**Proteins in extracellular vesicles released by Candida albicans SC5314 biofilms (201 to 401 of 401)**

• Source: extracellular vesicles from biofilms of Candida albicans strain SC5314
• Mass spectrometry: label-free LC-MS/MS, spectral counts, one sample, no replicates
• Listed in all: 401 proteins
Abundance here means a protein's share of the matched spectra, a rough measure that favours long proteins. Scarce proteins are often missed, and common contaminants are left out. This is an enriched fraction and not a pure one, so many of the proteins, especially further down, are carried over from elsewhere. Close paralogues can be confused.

| gene | name | abundance (ppm) |
| --- | --- | --- |
| SEC4 | Ras-related protein SEC4 | 1500 |
| CTR1 | Copper transport protein CTR1 | 1500 |
| RAS1 | Ras-like protein 1 | 1500 |
| PRD1 | Metalloendopeptidase | 1500 |
| RPS22A | Small ribosomal subunit protein uS8A | 1500 |
| RPL12 | Large ribosomal subunit protein uL11 | 1500 |
| RPL15A | Large ribosomal subunit protein eL15 | 1500 |
| YIM1 | Yim1p | 1500 |
| TUB1 | Tubulin alpha chain | 1500 |
| GPX2 | Glutathione peroxidase | 1500 |
| YPT31 | Rab family GTPase | 1500 |
| PRE9 | Proteasome subunit alpha type | 1500 |
| HGT1 | High-affinity glucose transporter 1 | 1500 |
| SAM2 | S-adenosylmethionine synthase | 1500 |
| CAALFM_C202410WA | Endoplasmic reticulum transmembrane protein | 1500 |
| GDH2 | NAD-specific glutamate dehydrogenase | 1500 |
| UBA1 | Ubiquitin-activating enzyme E1 1 | 1500 |
| COF1 | Cofilin | 1500 |
| VMA4 | H(+)-transporting V1 sector ATPase subunit E | 1500 |
| KGD1 | 2-oxoglutarate dehydrogenase, mitochondrial | 1500 |
| PLB3 | Lysophospholipase | 1500 |
| DPS1-1 | Aspartate--tRNA ligase, cytoplasmic | 1500 |
| ASM3 | Asm3p | 1500 |
| RPS0 | Small ribosomal subunit protein uS2 | 1500 |
| RPS24 | Small ribosomal subunit protein eS24 | 1500 |
| PDB1 | Pyruvate dehydrogenase E1 component subunit beta | 1500 |
| RPS21 | Small ribosomal subunit protein uS5 | 1500 |
| MRF1 | enoyl-[acyl-carrier-protein] reductase | 1500 |
| LPD1 | Dihydrolipoyl dehydrogenase | 1500 |
| IPP1 | Inorganic pyrophosphatase | 1500 |
| CAT2 | Carnitine O-acetyltransferase, mitochondrial | 1200 |
| RHO1 | GTP-binding protein RHO1 | 1200 |
| RPL36 | Large ribosomal subunit protein eL36 | 1200 |
| ERG20 | Farnesyl pyrophosphate synthase | 1200 |
| RPL19A | Large ribosomal subunit protein eL19 | 1200 |
| RCT1 | Rct1p | 1200 |
| SUB2 | ATP-dependent RNA helicase SUB2 | 1200 |
| RPL20B | Large ribosomal subunit protein eL20 | 1200 |
| LDG3 | Ldg3p | 1200 |
| TRX1 | Thioredoxin | 1200 |
| HHF1 | Histone H4 | 1200 |
| ANB1 | Eukaryotic translation initiation factor 5A | 1200 |
| CHT2 | Chitinase 2 | 1200 |
| CHT3 | Chitinase 3 | 1200 |
| HTB1 | Histone H2B.1 | 1200 |
| RPS8A | Small ribosomal subunit protein eS8 | 1200 |
| CSA2 | Secreted hemophore CSA2 | 1200 |
| CAALFM_C501230CA | Glucose-6-phosphate 1-epimerase | 1200 |
| ERV25 | Endoplasmic reticulum vesicle protein 25 | 1200 |
| RPL10 | Large ribosomal subunit protein uL16 | 1200 |
| RPS5 | Small ribosomal subunit protein uS7 | 1200 |
| RPS25B | Small ribosomal subunit protein eS25 | 1200 |
| RPS7A | Small ribosomal subunit protein eS7 | 1200 |
| ZUO1 | Zuotin | 1200 |
| CAALFM_C105630CA | IPO4/5-like TPR repeats domain-containing protein | 1200 |
| CAALFM_C603960WA | Dipeptidyl peptidase 3 | 1200 |
| MNT2 | Glycolipid 2-alpha-mannosyltransferase 2 | 1200 |
| RPL9B | Large ribosomal subunit protein uL6 | 1200 |
| CAALFM_C111860WA | K Homology domain-containing protein | 1200 |
| RPL14 | Large ribosomal subunit protein eL14 | 1200 |
| MDG1 | Mdg1p | 1200 |
| CAALFM_C114060WA | 17-beta-hydroxysteroid dehydrogenase-like protein | 1200 |
| PHM7 | Phm7p | 1200 |
| YBN5 | Obg-like ATPase 1 | 1200 |
| GRE3 | D-xylose reductase | 1200 |
| ILV5 | Ketol-acid reductoisomerase, mitochondrial | 1200 |
| RPS6A | Small ribosomal subunit protein eS6 | 1200 |
| RPP0 | 60S acidic ribosomal protein P0 | 1200 |
| SAP9 | Secreted aspartic protease 9 | 1200 |
| TUF1 | Elongation factor Tu | 1200 |
| ARG1 | Argininosuccinate synthase | 1200 |
| SUR7 | Protein SUR7 | 1200 |
| CAALFM_C110820CA | aspartyl aminopeptidase | 1200 |
| CDC12 | Septin | 1200 |
| ATP7 | ATP synthase subunit d, mitochondrial | 1200 |
| TOM70 | Protein channel | 1200 |
| GFA1 | Glutamine--fructose-6-phosphate aminotransferase [isomerizing] | 1200 |
| PMM1 | Phosphomannomutase | 1200 |
| ADK1 | Adenylate kinase | 980 |
| KRS1 | Lysine--tRNA ligase | 980 |
| CAALFM_C303410CA | Mannosyl-oligosaccharide glucosidase | 980 |
| PAB1 | Polyadenylate-binding protein, cytoplasmic and nuclear | 980 |
| CDC37 | Hsp90 co-chaperone Cdc37 | 980 |
| TPS1 | Alpha,alpha-trehalose-phosphate synthase [UDP-forming] | 980 |
| MET15 | Homocysteine/cysteine synthase | 980 |
| DED81 | asparagine--tRNA ligase | 980 |
| MMD1 | Isoleucine biosynthesis protein | 980 |
| RPS17B | Small ribosomal subunit protein eS17 | 980 |
| CAALFM_C113190WA | TMEM205-like domain-containing protein | 980 |
| ZRT2 | Low-affinity Zn(2+) transporter | 980 |
| CAALFM_CR09010CA | Cystathionine beta-lyase | 980 |
| HHT3 | Histone H3.3 | 980 |
| YPS7 | Aspartic endopeptidase | 980 |
| HSP21 | Small heat shock protein 21 | 980 |
| EGD2 | Nascent polypeptide-associated complex subunit alpha | 980 |
| CFL2 | Cfl2p | 980 |
| CAALFM_C703660CA | proline--tRNA ligase | 980 |
| MTS1 | Sphingolipid C9-methyltransferase | 980 |
| GSP1 | GTP-binding nuclear protein | 980 |
| SAC6 | Fimbrin | 980 |
| SHM2 | Serine hydroxymethyltransferase, cytosolic | 980 |
| RPS23A | Small ribosomal subunit protein uS12 | 980 |
| YPT52 | Rab family GTPase | 980 |
| CAALFM_C204490WA | DUF1014-domain-containing protein | 980 |
| RPL11 | Large ribosomal subunit protein uL5 | 980 |
| SCL1 | Proteasome subunit alpha type | 980 |
| RIB5 | Riboflavin synthase | 980 |
| RPL32 | Large ribosomal subunit protein eL32 | 980 |
| EIS1 | Eisosome protein 1 | 980 |
| SBA1 | Hsp90 cochaperone | 980 |
| PST3 | NAD(P)H quinone oxidoreductase PST3 | 980 |
| CAT1 | Peroxisomal catalase | 980 |
| PRE10 | Proteasome subunit alpha type | 980 |
| PUP1 | proteasome endopeptidase complex | 980 |
| KGD2 | dihydrolipoyllysine-residue succinyltransferase | 980 |
| CAALFM_C105890WA | Opaque-phase-specific protein OP4 | 980 |
| YDJ1 | Type I HSP40 co-chaperone | 980 |
| CAALFM_CR00310CA | Uncharacterized protein | 980 |
| PUP3 | Proteasome subunit beta | 980 |
| RPL17B | Large ribosomal subunit protein uL22 | 740 |
| CAALFM_C501000CA | Uncharacterized protein | 740 |
| SDH12 | Succinate dehydrogenase [ubiquinone] flavoprotein subunit, mitochondrial | 740 |
| PRE2 | Proteasome subunit beta | 740 |
| CAALFM_C111120CA | Protein GVP36 | 740 |
| HTA2 | Histone H2A.2 | 740 |
| EMP24 | Emp24p | 740 |
| VMA10 | V-type proton ATPase subunit G | 740 |
| RPL24A | Large ribosomal subunit protein eL24 | 740 |
| RPL13 | Large ribosomal subunit protein eL13 | 740 |
| MIS11 | C-1-tetrahydrofolate synthase, cytoplasmic | 740 |
| SAR1 | Small COPII coat GTPase SAR1 | 740 |
| ILS1 | Isoleucine--tRNA ligase, cytoplasmic | 740 |
| VAC8 | Vacuolar protein 8 | 740 |
| ATP20 | F1F0 ATP synthase subunit g | 740 |
| CDC10 | Cell division control protein 10 | 740 |
| CDC42 | Cell division control protein 42 homolog | 740 |
| ATC1 | Cell wall acid trehalase ATC1 | 740 |
| CRC1 | Mitochondrial thiamine pyrophosphate carrier 1 | 740 |
| GDA1 | Guanosine-diphosphatase | 740 |
| HGT6 | Hexose transporter | 740 |
| RPS12 | Small ribosomal subunit protein eS12 | 740 |
| IHD1 | Induced during hyphae development protein 1 | 740 |
| CAALFM_C209800CA | Uncharacterized protein | 740 |
| YWP1 | Yeast-form wall Protein 1 | 740 |
| CBR1 | NADH-cytochrome b5 reductase 1 | 740 |
| CAALFM_C700630CA | Amino acid permease/ SLC12A domain-containing protein | 740 |
| CAALFM_C603130WA | Uncharacterized protein | 740 |
| RPL30 | Large ribosomal subunit protein eL30 | 740 |
| STM1 | Ribosome-associated protein STM1 | 740 |
| RPS15 | Small ribosomal subunit protein uS19 | 740 |
| CAALFM_CR09240CA | Protein PBDC1 homolog | 740 |
| SEC24 | Protein transport protein SEC24 | 740 |
| POL30 | DNA sliding clamp PCNA | 740 |
| PSA2 | mannose-1-phosphate guanylyltransferase | 740 |
| DUG1 | Cys-Gly metallodipeptidase DUG1 | 740 |
| PRE1 | Proteasome subunit beta | 740 |
| HOM6 | Homoserine dehydrogenase | 740 |
| RPL5 | Large ribosomal subunit protein uL18 | 740 |
| AHA1 | Aha1p | 740 |
| CAALFM_C703800WA | Protein RER1 | 740 |
| PHO88 | Pho88p | 740 |
| LEU42 | 2-isopropylmalate synthase | 740 |
| PST1 | NAD(P)H quinone oxidoreductase PST1 | 740 |
| VAS1 | valine--tRNA ligase | 740 |
| RPL31B | Large ribosomal subunit protein eL31 | 740 |
| CYT1 | Cytochrome b-c1 complex catalytic subunit, mitochondrial | 740 |
| RPL21A | Large ribosomal subunit protein eL21 | 740 |
| ZRT3 | Zn(2+) transporter | 740 |
| CAALFM_C201440CA | Dynein light chain | 740 |
| GDI1 | Rab GDP dissociation inhibitor | 740 |
| GSC1 | 1,3-beta-glucan synthase | 740 |
| CAALFM_C101930WA | AMP-activated protein kinase glycogen-binding domain-containing protein | 740 |
| CAALFM_C101530CA | arginine--tRNA ligase | 740 |
| RPS21B | Small ribosomal subunit protein eS21 | 740 |
| CAALFM_C100410CA | Aldehyde dehydrogenase | 740 |
| CPR6 | Peptidyl-prolyl cis-trans isomerase D | 740 |
| FET31 | Fet31p | 740 |
| PLB5 | Lysophospholipase | 740 |
| CDC3 | Septin | 740 |
| CAALFM_C208160CA | Protein YOP1 | 740 |
| FOX2 | Peroxisomal hydratase-dehydrogenase-epimerase | 740 |
| SLP3 | Band 7 domain-containing protein | 740 |
| RPS19A | Small ribosomal subunit protein eS19 | 740 |
| YCP4 | NAD(P)H quinone oxidoreductase YCP4 | 740 |
| IFR2 | Ifr2p | 740 |
| ECM4 | Glutathione S-transferase omega-like 2 | 740 |
| ATP3 | ATP synthase subunit gamma | 740 |
| ADE1 | Phosphoribosylaminoimidazole-succinocarboxamide synthase | 740 |
| ATP17 | F1F0 ATP synthase subunit f | 740 |
| CAALFM_C703860WA | Proteinase B | 740 |
| SHM1 | Serine hydroxymethyltransferase | 740 |
| GUS1 | glutamate--tRNA ligase | 740 |
| CAALFM_C604100WA | Phosphatidylinositol-binding protein | 740 |
| SEC27 | Coatomer subunit beta' | 740 |
| CMI1 | Uncharacterized protein | 740 |
| RPS13 | Small ribosomal subunit protein uS15 | 740 |
| SFC1 | Mitochondrial thiamine pyrophosphate carrier 1 | 740 |
| CAALFM_C400330CA | ATP synthase F(0) complex subunit e, mitochondrial | 740 |
| FUM12 | fumarate hydratase | 740 |
| GLG2 | glycogenin glucosyltransferase | 740 |
| ECM331 | Cell surface GPI-anchored protein ECM33 | 740 |